Protein MRG3-like (YKL133C) in Saccharomyces cerevisiae

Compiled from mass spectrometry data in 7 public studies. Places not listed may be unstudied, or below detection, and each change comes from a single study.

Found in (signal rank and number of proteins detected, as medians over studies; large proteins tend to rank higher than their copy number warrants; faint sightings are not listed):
- cultured cells [no. 2100 of 4300 (4 studies, 1800 to 3600)]

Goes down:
- Sam37 S194E,S199E,T201E phosphomimetic mutant vs wild type, both at 37 °C [mitochondria isolated from Saccharomyces cerevisiae YPH499 cells]: 1.9-fold (n=4)

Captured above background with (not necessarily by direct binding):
- Phb2-FLAG pull-down vs untagged wild-type control, LDS elution [anti-FLAG pull-downs from lysed mitochondria of Saccharomyces cerevisiae]: 4.8-fold (n=3)
- intermembrane space APEX vs no APEX, wild type [streptavidin pull-downs of biotinylated proteins from isolated mitochondria of Saccharomyces cerevisiae]: quantified only in WT IMS-APEX (n=4)